**Nitrososphaera viennensis NVIE_006130, Uncharacterized protein**

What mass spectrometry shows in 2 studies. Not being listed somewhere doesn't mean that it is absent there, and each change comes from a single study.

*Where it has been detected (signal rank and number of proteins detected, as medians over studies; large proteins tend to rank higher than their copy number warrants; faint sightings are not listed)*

* cultured cells; #340 of 1100 (2 studies, 190 to 480)

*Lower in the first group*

* Nitrososphaera viennensis strain EN76 cultures; 0.1 mM vs 2 mM inorganic carbon, with catalase: 2.3-fold (n=9)
* Nitrososphaera viennensis strain EN76 cultures; 0.25 mM vs 2 mM inorganic carbon, with catalase: 1.6-fold (n=5)